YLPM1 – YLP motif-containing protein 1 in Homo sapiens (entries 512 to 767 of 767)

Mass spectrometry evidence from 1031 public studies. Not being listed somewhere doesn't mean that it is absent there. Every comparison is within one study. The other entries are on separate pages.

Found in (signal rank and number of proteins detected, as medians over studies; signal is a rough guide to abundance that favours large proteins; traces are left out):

- imBMEP-A cells  no. 2000 of 3500 (1 study)
- NCH82 cells  no. 1700 of 2600 (1 study)
- MKL-1 cells (Homo sapiens with Merkel cell polyomavirus)  no. 2200 of 3900 (1 study)
- Purkinje cells  no. 2000 of 3400 (1 study)
- iPSC-derived endothelial cells  no. 2800 of 6700 (1 study)
- trophectoderm stem cells  no. 1900 of 3000 (1 study)
- intermediate monocytes  no. 2200 of 4100 (1 study)
- THP-1 cells (Homo sapiens with Mycobacterium marinum)  no. 1900 of 3100 (1 study)
- diffuse intrinsic pontine glioma cells  no. 1800 of 2600 (1 study)
- skin fibroblasts  no. 2300 of 4300 (6 studies, 640 to 4300)
- tonsil  no. 2500 of 5000 (1 study)
- SiHa cells (Homo sapiens with Human papillomavirus type 16)  no. 2200 of 3900 (1 study)
- cholangiocytes  no. 3000 of 7500 (1 study)
- liver spheroids  no. 2700 of 5900 (1 study)
- nasal epithelium ALI culture  no. 2300 of 4300 (1 study)
- N/TERT keratinocytes  no. 2400 of 4700 (1 study)
- colorectal tumor  no. 3500 of 10000 (1 study)
- SNU-387 cells  no. 2800 of 6300 (2 studies, 2300 to 3300)
- A673 cells  no. 2700 of 5900 (2 studies, 2000 to 3500)
- iPSC-derived macrophages  no. 3000 of 7200 (2 studies, 2800 to 3300)
- ovarian carcinoma  no. 2400 of 4400 (1 study)
- differentiated neurons  no. 2000 of 3200 (1 study)
- coronary artery endothelial cells  no. 2500 of 4700 (3 studies, 1800 to 2700)
- nasal epithelium ALI culture (Homo sapiens with Severe acute respiratory syndrome coronavirus 2)  no. 2400 of 4300 (1 study)
- MO3.13 cells  no. 2000 of 3100 (1 study)
- prefrontal cortex  no. 3300 of 8500 (1 study)
- CD8+ T cell clones  no. 1900 of 2800 (1 study)
- UPMD2 cells  no. 2000 of 3200 (1 study)
- hippocampal graft (Homo sapiens with Mus musculus)  no. 3100 of 7600 (1 study)
- vertebra bone marrow  no. 2700 of 5400 (1 study)
- HK-2 cells  no. 2400 of 4600 (2 studies, 2200 to 2700)
- Caki-1 cells  no. 2100 of 3400 (1 study)
- monocyte-derived macrophages  no. 2800 of 5800 (4 studies, 2200 to 3400)
- NCI-H838 cells  no. 2000 of 3100 (1 study)
- JHOC-5 cells  no. 3000 of 6900 (2 studies, 2500 to 3500)
- SCC-25 cells  no. 2100 of 3300 (1 study)
- EGI-1 cells  no. 2800 of 5800 (1 study)
- AGS cells  no. 2700 of 5300 (3 studies, 2100 to 2700)
- skin  no. 2600 of 5000 (4 studies, 1800 to 3200)
- hepatocytes  no. 2600 of 5200 (2 studies, 1900 to 3300)
- SK-HEP-1 cells  no. 2200 of 3600 (1 study)
- placental villi  no. 2100 of 3200 (1 study)
- exocrine pancreas  no. 2800 of 5800 (2 studies, 2700 to 2900)
- neutrophils  no. 2300 of 3800 (2 studies, 1200 to 3400)
- CHME3 cells  no. 2300 of 3800 (1 study)
- lung tumor  no. 3000 of 6600 (3 studies, 2200 to 3800)
- PANC-1 cells  no. 3200 of 7200 (4 studies, 870 to 3700)
- teratoma  no. 2200 of 3400 (1 study)
- pheochromocytoma cells  no. 2300 of 3600 (1 study)
- LPS141 cells  no. 3100 of 6600 (1 study)
- NCI-H1650 cells  no. 2200 of 3300 (1 study)
- cardiac organoids  no. 2800 of 5200 (2 studies, 2500 to 3000)
- transplanted colon organoids  no. 2600 of 4700 (1 study)
- colon  no. 2600 of 4800 (3 studies, 870 to 3100)
- stem cell-derived cardiomyocyte aggregates  no. 2400 of 4000 (1 study)
- WPMY-1 cells  no. 2100 of 3100 (1 study)
- adrenal gland  no. 3200 of 6900 (2 studies, 3100 to 3300)
- SW1463 cells  no. 3600 of 8600 (1 study)
- QH cells  no. 2300 of 3500 (1 study)
- glioma stem cells  no. 3600 of 8500 (2 studies, 3400 to 3800)
- oral squamous cell carcinoma  no. 2600 of 4600 (1 study)
- Huh7 xenograft tumor (Homo sapiens with Mus musculus)  no. 2600 of 4400 (1 study)
- skull bone marrow  no. 2600 of 4300 (1 study)
- MEG-01 cells  no. 3400 of 7300 (2 studies, 3300 to 3400)
- colorectal adenoma  no. 2900 of 5200 (2 studies, 2100 to 3600)
- ECRF24 cells  no. 2300 of 3300 (1 study)
- HGEK-16 gingival keratinocytes (Homo sapiens with Aggregatibacter aphrophilus with Aggregatibacter actinomycetemcomitans)  no. 2300 of 3300 (1 study)
- vertebra  no. 3000 of 5700 (1 study)
- trophoblast stem cells  no. 2900 of 5200 (2 studies, 2000 to 3800)
- hippocampus  no. 2800 of 4800 (3 studies, 2200 to 3200)
- OMM2.5 cells  no. 2300 of 3400 (1 study)
- right atrium  no. 2900 of 5200 (2 studies, 2700 to 3100)
- epidermis of skin equivalent  no. 2500 of 3700 (1 study)
- placenta barrier model  no. 3400 of 7000 (1 study)
- SK-N-BE(2)-C cells  no. 2800 of 4700 (1 study)
- ES-2 cells  no. 2900 of 4800 (1 study)
- CD8+ CAR-T cells  no. 3300 of 6400 (1 study)
- gingival fibroblasts (Homo sapiens with Human alphaherpesvirus 1)  no. 3000 of 5200 (1 study)
- OKF6/TERT1 cells  no. 2700 of 4100 (1 study)
- NCI-H660 cells  no. 4000 of 9500 (1 study)
- colon mucosa  no. 2600 of 3700 (2 studies, 2200 to 2900)
- blood neutrophils  no. 2700 of 4100 (2 studies, 2100 to 3200)
- endometrium  no. 2600 of 4000 (1 study)
- A375R cells  no. 3200 of 5600 (1 study)
- HEK293A cells  no. 2800 of 4400 (1 study)
- LX-2 cells  no. 3600 of 7300 (2 studies, 3300 to 4000)
- organotypic epidermis  no. 3500 of 6700 (1 study)
- HBEC3-KT cells  no. 2900 of 4600 (1 study)
- CaOV3 cells  no. 3000 of 5000 (1 study)
- kidney  no. 2900 of 4500 (3 studies, 2600 to 3500)
- SCaBER cells  no. 3200 of 5400 (1 study)
- iPSC-derived midbrain progenitor cells  no. 3600 of 6700 (1 study)
- entorhinal cortex  no. 3100 of 4800 (1 study)
- iPSC-derived midbrain dopaminergic neurons  no. 3700 of 6800 (2 studies, 2900 to 4400)
- enteroids  no. 3500 of 6300 (1 study)
- KM12SM cells  no. 3700 of 6700 (1 study)
- KURAMOCHI cells  no. 3200 of 5100 (1 study)
- articular chondrocytes  no. 3900 of 7200 (1 study)
- pelvis bone marrow  no. 3400 of 5500 (1 study)
- OVSAHO cells  no. 3300 of 5000 (1 study)
- lung microvascular endothelial cells  no. 3100 of 4600 (1 study)
- left atrium  no. 3400 of 5300 (1 study)
- myotubes  no. 3200 of 4800 (1 study)
- liver metastasis  no. 3900 of 7000 (1 study)
- soleus muscle  no. 3600 of 5800 (1 study)
- patient-derived tumoroids  no. 3900 of 6600 (1 study)
- cerebral cortex  no. 3600 of 5600 (1 study)
- intestinal epithelial cell monolayers  no. 3500 of 5500 (1 study)
- SaOS-2 cells  no. 4000 of 7000 (1 study)
- pelvis  no. 3500 of 5400 (1 study)
- exocrine pancreas parenchyma  no. 3700 of 5900 (1 study)
- left ventricle  no. 3600 of 5600 (2 studies, 3200 to 4000)
- 2-cell embryo  no. 3800 of 6100 (1 study)
- interventricular septum  no. 3600 of 5400 (1 study)
- HMy2.C1R cells  no. 4300 of 7700 (1 study)
- microglia  no. 4300 of 7200 (1 study)
- colon goblet cells  no. 4400 of 6800 (1 study)
- white matter  no. 4700 of 6900 (1 study)

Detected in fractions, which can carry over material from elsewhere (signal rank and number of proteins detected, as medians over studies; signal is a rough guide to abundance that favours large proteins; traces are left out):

- HEK293T cells, FUS droplets  no. 35 of 2400 (1 study)
- Huh7 cells, nucleus  no. 72 of 4200 (1 study)
- RPE1 cells, chromatin  no. 83 of 4600 (1 study)
- REH cells, nucleus  no. 92 of 1400 (1 study)
- fibroblasts, nucleus (Homo sapiens with Murine respirovirus)  no. 210 of 6600 (1 study)
- fibroblasts, nucleus  no. 220 of 6600 (1 study)
- cerebral cortex, sarkosyl-insoluble fraction  no. 150 of 1800 (1 study)
- HAP1 cells, nucleus  no. 180 of 2400 (1 study)
- T47D cells, mitochondria  no. 180 of 2100 (1 study)
- U2OS cells, microtubule-enriched residue  no. 230 of 2800 (1 study)
- MDA-MB-231 cells, mitochondria  no. 200 of 2100 (1 study)
- HEK293 cells, chromatin  no. 310 of 4500 (1 study)
- MCF-12F cells, mitochondria  no. 260 of 2100 (1 study)
- U2OS cells, chromatin  no. 360 of 3600 (2 studies, 190 to 520)
- KBM-7 cells, chromatin  no. 360 of 3200 (1 study)
- foreskin fibroblasts, nucleus  no. 470 of 4500 (1 study)
- HEK293 cells, Sarkosyl-soluble fraction  no. 420 of 3300 (1 study)
- U2OS cells, nucleus  no. 440 of 3100 (1 study)
- brain, sarkosyl-insoluble fraction  no. 450 of 2500 (1 study)
- HEK293 cells, nucleoplasm  no. 560 of 3400 (1 study)
- fetal cortex cerebroids, soluble ECM fraction  no. 520 of 2800 (1 study)
- HCT116 cells, nucleus  no. 520 of 2700 (1 study)
- Jurkat cells, nucleus  no. 440 of 1900 (1 study)
- HEK293F cells, nucleus  no. 810 of 5100 (1 study)
- PC-3 cells, membranes  no. 810 of 4600 (1 study)
- HBEC34-KT cells, culture medium  no. 890 of 5000 (1 study)
- HEK293T cells, microsomes  no. 1000 of 6400 (1 study)
- engineered vascular tissue, ECM-enriched extract (guanidine)  no. 1100 of 7800 (1 study)
- SU-DHL-5 cells, chromatin  no. 810 of 3400 (1 study)
- MDA-MB-231 cells, nucleus  no. 990 of 4600 (1 study)
- H1299 cells, nuclear inclusions  no. 860 of 3300 (1 study)
- lung cancer cell lines, culture medium  no. 980 of 4100 (1 study)
- neuroblastoma xenograft, plasma membrane  no. 1000 of 4400 (1 study)
- colorectal cancer cell lines, culture medium  no. 1000 of 4100 (1 study)
- pancreatic cancer cell lines, culture medium  no. 1100 of 4100 (1 study)
- kidney organoids, cellular fraction  no. 1100 of 4100 (1 study)
- cancer-associated fibroblasts, culture medium  no. 1100 of 4100 (1 study)
- fibroblasts, organelles  no. 1400 of 6700 (1 study)
- fibroblasts, organelles (Homo sapiens with Murine respirovirus)  no. 1700 of 6700 (1 study)
- angular gyrus, sarkosyl-insoluble fraction  no. 1800 of 7500 (1 study)
- engineered vascular tissue, soluble extract  no. 2000 of 8100 (1 study)
- glioblastoma cells, mitochondria-associated membranes  no. 2100 of 7500 (1 study)

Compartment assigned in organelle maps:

- nucleus  U2OS cells, NCI-H2009 cells, NCI-H727 cells, Flp-In 293 cells, HEK293 cells, iNeurons, CFBE41o- cells
- nucleus, including speckles  HCC827 cells, MCF7 cells, NCI-H322 cells, U251 cells

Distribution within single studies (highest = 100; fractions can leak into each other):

- MDA-MB-453 cells 100, HCC1937 cells 78, SUM185PE cells 73, MDA-MB-231 cells 71, down to MDA-MB-468 cells 54
- hepatic stellate cells 100, liver sinusoidal endothelial cells 91, Kupffer cells 63, hepatocytes 23
- KG-1a cells 100, SET-2 cells 99, RS4;11 cells 86, OCI-AML3 cells 85, down to HL-60 cells 15
- NALL-1 cells 100, COG-LL-355h cells 82, TANOUE cells 79, COG-LL-394h cells 74, down to MN-60 cells 23
- skull 100, vertebra 35, pelvis 23
- PH5CH hepatocytes 100, SNU-182 cells 91, Huh7 cells 84, Hep3B cells 81, down to PLC/PRF/5 cells 28
- A431 cells 100, MCF7 cells 76, BLM cells 68, NCI-H2030 cells 66, down to Jurkat cells 39
- Panc 10.05 cells 100, PANC-1 cells 76, MIA PaCa-2 cells 73, SW1990 cells 71, down to HPAC cells 46
- PH5CH-LTm cells 100, PH5CM-LTb1 cells 94, PH5CH cells 81, SNU-182 cells 74, down to PLC/PRF/5 cells 22
- NIH:OVCAR-3 cells 100, IGROV1 cells 85, A2780 cells 60, ES-2 cells 60, down to JHOC-5 cells 40
- fractions of neural stem cells: nucleus 100, whole 42, cytosol 16
- fractions of HEK293T cells: whole 100, microsomes 64, SEC61b-positive ER membrane vesicles 43

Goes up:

- human BT-549 breast cancer cells vs human MCF-10A breast epithelial cells | BT-549 triple-negative breast cancer cells vs non-tumorigenic MCF-10A cells | 1.6x (n=9)
- colon tissue from colorectal cancer patients | colorectal cancer tumor vs adjacent normal tissue | 1.7x (n=45)
- human CRL-1620 brain cancer cells | Plasmax vs DMEM culture medium | 2.2x (n=3)
- human HT-29 colorectal adenocarcinoma cells | 50 µM mitragynine (24 h) vs DMSO vehicle | 1.5x (n=5)
- human induced pluripotent stem cells 201B7 vs human dermal fibroblasts HDF1388 in culture | iPSC 201B7 vs parental dermal fibroblasts | 1.8x (n=3)
- human NGN3-inducible iPSC-derived neurons (NGN3m line) differentiated in culture | day 5 vs day 0 of doxycycline-induced NGN3 differentiation | 1.8x (n=3)
- liver tissue from patients with hepatocellular carcinoma | hepatocellular carcinoma tumor vs adjacent non-tumor tissue | 2.6x (n=124)
- formalin-fixed paraffin-embedded liver tissue from patients with hepatocellular carcinoma | lymphocyte-rich hepatocellular carcinoma vs adjacent normal tissue | 1.9x (n=13)
- human MCF-7 breast cancer cells FACS-sorted from 3D spheroids | co-culture with neural progenitor cells vs spheroids alone | 1.3x (n=4)
- human MDA-MB-231 breast cancer cells vs human MCF-10A breast epithelial cells | MDA-MB-231 triple-negative breast cancer cells vs non-tumorigenic MCF-10A cells | 1.7x (n=9)
- human SW620 colorectal cancer cells | oxaliplatin vs untreated, both with OGT knockdown | 4.6x (n=3)
- human SW620 colorectal adenocarcinoma cells | Pladienolide B (1.5 nM, 48 h) vs untreated | 1.3x (n=3)

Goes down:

- primary B cells isolated from human peripheral blood and cultured | EBV infection (7 days) vs uninfected | 1.4x (n=3)
- primary B cells isolated from human peripheral blood and cultured | EBV infection (14 days) vs uninfected | 1.4x (n=3)
- primary B cells isolated from human peripheral blood and cultured | EBV infection (28 days) vs uninfected | 1.4x (n=3)
- primary chronic lymphocytic leukemia B cells from peripheral blood of patients, cultured ex vivo | 7 h after BCR stimulation vs before stimulation | 5.8x (n=6)
- primary chronic lymphocytic leukemia B cells from peripheral blood of patients, cultured ex vivo | 12 h after BCR stimulation vs before stimulation | 5.9x (n=6)
- primary chronic lymphocytic leukemia B cells from peripheral blood of patients, cultured ex vivo | 24 h after BCR stimulation vs before stimulation | 2.1x (n=6)
- primary chronic lymphocytic leukemia B cells from peripheral blood of patients, cultured ex vivo | 48 h after BCR stimulation vs before stimulation | 5.3x (n=6)
- primary chronic lymphocytic leukemia B cells from peripheral blood of patients, cultured ex vivo | 96 h after BCR stimulation vs before stimulation | 7.1x (n=6)
- 10-week cortical organoids differentiated from human induced pluripotent stem cells vs human induced pluripotent stem cells (UCLiOO017-A-1 line) | cortical organoids (IDMA medium) vs undifferentiated iPSCs | 1.6x (n=3)
- 10-week cortical organoids differentiated from human induced pluripotent stem cells vs human induced pluripotent stem cells (UCLiOO017-A-1 line) | cortical organoids (BrainPhys medium) vs undifferentiated iPSCs | 5.8x (n=3)
- adipocytes differentiated in culture from stromal vascular fraction cells of human subcutaneous adipose tissue | rosiglitazone vs solvent control | 1.5x (n=7)
- human DLD-1 colon cancer cells | 40 µM berberine vs DMSO control | 2.2x (n=3, technical repeats)
- human HEK293T cells | cysteine-free medium vs complete medium (24 h) | 1.7x (n=4)
- human HEK293T cells | MG132 vs DMSO in cysteine-free medium | 1.5x (n=4)
- human induced pluripotent stem cells undergoing hepatogenic differentiation | day 12 of hepatogenic differentiation vs day 0 undifferentiated | 1.7x (n=4)
- human hTERT RPE-1 retinal pigment epithelial cells | ionizing radiation-induced senescence vs proliferating cells | 1.5x (n=4)
- human iPSC-derived NGN2-induced glial-free excitatory neurons (igNeurons) differentiated from iPSCs | day 40 neurons vs undifferentiated iPSCs | 2.1x (n=3)
- human iPSC-derived cardiomyocytes | day 60 vs day 5 of maturation, wild type | 2.3x (n=3)
- human iPSC-derived cardiomyocytes | day 60 vs day 5 of maturation, cTnC D65A mutant | 3.8x (n=3)
- human induced pluripotent stem cells differentiated into keratinocytes in culture | day 17 of differentiation vs day 0 | 1.8x (n=5)
- human Ff-I01 iPSCs differentiated into hepatocyte-like cells in 2D culture | day 21 of differentiation vs day 0 iPSCs | 1.7x (n=3)
- human MDA-MB-231 breast cancer cells | palbociclib (7 days) vs DMSO, in serum-containing medium | 1.4x (n=2)
- human MDA-MB-231 breast cancer cells | palbociclib (7 days) vs DMSO, serum-free medium for the last 24 h | 1.4x (n=3)
- serum-free culture medium of human MDA-MB-231 breast cancer cells | palbociclib (7 days) vs DMSO | 1.3x (n=3)
- pancreatic cells differentiated in vitro from human embryonic stem cell line HUES8 | day 59 duct-like organoids vs day 13 pancreatic progenitors | 1.6x (n=3)
- human ReNcell neural stem cells differentiated into neurons | day 18 vs day 0 of neuronal induction, 2D culture | 1.3x (n=2)
- human ReNcell neural stem cells differentiated into neurons | day 8 vs day 0 of neuronal induction, 3D culture | 1.4x (n=2)
- human ReNcell neural stem cells differentiated into neurons | day 18 vs day 0 of neuronal induction, 3D culture | 1.7x (n=2)
- human RPE1 cells arrested in G1 with palbociclib | palbociclib alone (enlarged) vs palbociclib plus Torin1 for 6 days | 1.3x (n=3)
- human RPE1 cells arrested in G1 with palbociclib | enlarged cells vs contact-inhibited cells, both in palbociclib for 6 days | 1.3x (n=3)
- tissue-engineered human veins | reconditioning with whole blood vs decellularized | 1.9x (n=15)

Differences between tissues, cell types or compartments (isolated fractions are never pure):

- Homo sapiens CD4+ T cells | nucleus vs cytosol, resting cells | 6.7x higher (n=3)
- cortical brain tissue of healthy adult humans | isolated cerebral vessels vs bulk cortical tissue | 3x higher (n=4)
- Homo sapiens cultured cells | nucleus vs cytoplasm in mock-infected cells | 220x higher (n=4)
- Homo sapiens foreskin fibroblasts | nuclear vs cytoplasmic fraction, mock-infected | 37x higher (n=3)
- Homo sapiens HEK293F cells | nuclear fraction vs cytoplasmic fraction | quantified only in nucleus input (n=4)
- human HEK293T cells expressing cleavable epitope-tagged REEP5 | microsomes vs cell lysate | 1.5x lower (n=3)
- human HEK293T cells expressing cleavable epitope-tagged SEC61b | microsomes vs cell lysate | 1.5x lower (n=3)
- Homo sapiens | hepatic stellate cells vs hepatocytes | 4.1x higher (n=3)
- Homo sapiens | HLE cells vs PH5CH hepatocytes | 1.5x lower (n=3)
- Homo sapiens | HT-29 cells vs iPSCs | 1.4x lower (n=3)
- Homo sapiens iPSC-derived cortical neurons | neurites vs somata, wild-type ZNF804A | 1.9x lower (n=5)
- Homo sapiens | KURAMOCHI vs NIHOVCAR3 cells | 2x lower (n=6)
- sorted cells of the IDH1-mutant astrocytoma-derived line LGG275 after growth factor withdrawal | CD44-negative GLAST-negative oligodendrocyte-like cells vs CD44-positive GLAST-positive astrocyte-like cells | 1.6x higher (n=3)
- Homo sapiens | liver sinusoidal endothelial cells vs hepatocytes | 4x higher (n=3)
- human neural stem cells | nucleus vs whole cell input | 2.3x higher (n=4)
- human neural stem cells | nucleus vs cytosol | 6x higher (n=4)
- Homo sapiens | skull vs pelvis | 4.3x higher (n=15)
- Homo sapiens | skull vs vertebra | 2.8x higher (n=15)

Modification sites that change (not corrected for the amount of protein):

- S1078 phosphorylation (P49750): human PANC-1 pancreatic carcinoma cells | vvDD-IL2 vaccinia virus infection vs mock | 2.6x higher (n=4)
- S1088 phosphorylation (P49750): human PANC-1 pancreatic carcinoma cells | vvDD-IL2 vaccinia virus infection vs mock | 1.5x higher (n=4)
- S1089 phosphorylation (P49750): human HCT116 cells | Salmonella infection (30 min) vs uninfected | 1.6x higher (n=3)
- S1089 phosphorylation (P49750): human PANC-1 pancreatic carcinoma cells | vvDD-IL2 vaccinia virus infection vs mock | 1.6x higher (n=4)
- S1100 phosphorylation (P49750): human PANC-1 pancreatic carcinoma cells | vvDD-IL2 vaccinia virus infection vs mock | 1.4x higher (n=4)
- S1119 phosphorylation (P49750): human MIA PaCa-2 pancreatic cancer cells | MRTX1257 (24 h) vs DMSO | 1.7x higher (n=4)
- S1119 phosphorylation (P49750): human SW837 colorectal cancer cells | MRTX1257 (72 h) vs DMSO | 1.6x higher (n=4)
- S1303 phosphorylation (P49750): human liver cancer cells | PIM3 overexpression vs control | 2.4x lower (n=3)
- S1303 phosphorylation (P49750): human retinal pigment epithelial cells | USP7 inhibitor (2 h) vs untreated | 1.4x lower (n=3)
- S1303 phosphorylation (P49750): human retinal pigment epithelial cells | USP7 inhibitor (4 h) vs untreated | 2x lower (n=2)
- S741 phosphorylation (P49750): human cardiac myocytes (HCM) in culture | 10% serum (10 min) vs untreated | 20x higher (n=4)
- S756 phosphorylation (P49750): human BL-2 Burkitt lymphoma cells | 30 min anti-IgM stimulation vs unstimulated, both with DMSO solvent | 1.4x lower (n=2)
- S756 phosphorylation (P49750): human cardiac myocytes (HCM) in culture | 10% serum (10 min) vs untreated | 7.5x higher (n=4)
- S756 phosphorylation (P49750): human coronary artery endothelial cells in culture | VEGFA (15 min) vs untreated | 2.7x higher (n=4)
- S756 phosphorylation (P49750): human MIA PaCa-2 pancreatic cancer cells | MRTX1257 (24 h) vs DMSO | 1.4x lower (n=4)
- S829 phosphorylation (P49750): human HCT116 cells | Salmonella infection (30 min) vs uninfected | 1.7x lower (n=3)
- S829 phosphorylation (P49750): human HCT116 cells | Salmonella infection (2 h) vs uninfected | 2.1x lower (n=3)
- S829 phosphorylation (P49750): CMAS knockout THP-1 macrophages stimulated with LPS | lipid-tethered Siglec-9 glycopolypeptide vs vehicle, both with LPS for 5 min | 1.4x lower (n=3)
- Y1312 phosphorylation (P49750): human retinal pigment epithelial cells | USP7 inhibitor (2 h) vs untreated | 1.9x lower (n=3)
- Y1312 phosphorylation (P49750): human retinal pigment epithelial cells | USP7 inhibitor (4 h) vs untreated | 2x lower (n=2)
- Y1312 phosphorylation (P49750): human SW620 colorectal carcinoma cells | regorafenib, selumetinib, vemurafenib and GDC-0994 combination vs vehicle | 1.6x higher (n=2)